**Drosophila melanogaster Hou (Houki)**

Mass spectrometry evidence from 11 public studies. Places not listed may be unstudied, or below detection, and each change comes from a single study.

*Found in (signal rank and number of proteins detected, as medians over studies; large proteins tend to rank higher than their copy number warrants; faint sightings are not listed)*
  prepupa; no. 1900 of 6900 (1 study)
  embryo; no. 1000 of 1600 (1 study)
  midgut; no. 1500 of 2400 (1 study)
  S2R+ cells; no. 2000 of 4200 (1 study)
  flight muscle; no. 1500 of 2200 (1 study)
  larva; no. 2500 of 5100 (2 studies, 2400 to 2500)
  testis; no. 2900 of 5700 (1 study)
  head; no. 2700 of 4600 (2 studies, 2300 to 3000)

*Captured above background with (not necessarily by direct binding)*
  HA-LUBEL 1-872 pull-down vs LacZ control [anti-HA pull-downs from body-wall carcass of third-instar Drosophila melanogaster larvae expressing the transgene in muscle (Mef2-GAL4)]: 16× (n=2)
  hangover-FLAG anti-FLAG IP vs untagged control anti-FLAG IP [nuclear extracts of Drosophila S2 cells]: quantified only in hangover-FLAG IP (n=3)
  hangover-GFP anti-GFP IP vs untagged control anti-GFP IP [nuclear extracts of Drosophila S2 cells]: quantified only in hangover-GFP IP (n=3)